Homo sapiens YPEL3 Protein yippee-like 3

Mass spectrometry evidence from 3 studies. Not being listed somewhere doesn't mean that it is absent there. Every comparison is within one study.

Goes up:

  human A431 epidermoid carcinoma cells | gefitinib (48 h) vs untreated, both with control siRNA | 1.5× (n=3)
  H9 human embryonic stem cells differentiating into induced neurons by NGN2 induction | day 1 vs day 0 of neuronal differentiation | 1.9× (n=2)
  H9 human embryonic stem cells differentiating into induced neurons by NGN2 induction | day 2 vs day 0 of neuronal differentiation | 2.1× (n=2)
  H9 human embryonic stem cells differentiating into induced neurons by NGN2 induction | day 4 vs day 0 of neuronal differentiation | 1.6× (n=2)
  H9 human embryonic stem cells differentiating into induced neurons by NGN2 induction | day 8 vs day 0 of neuronal differentiation | 1.4× (n=2); this study has 2 more such comparisons
  human SEM B-cell acute lymphoblastic leukemia cells carrying an auxin-inducible degron on CTCF | CTCF degradation by IAA (48 h) vs untreated | 1.6× (n=3)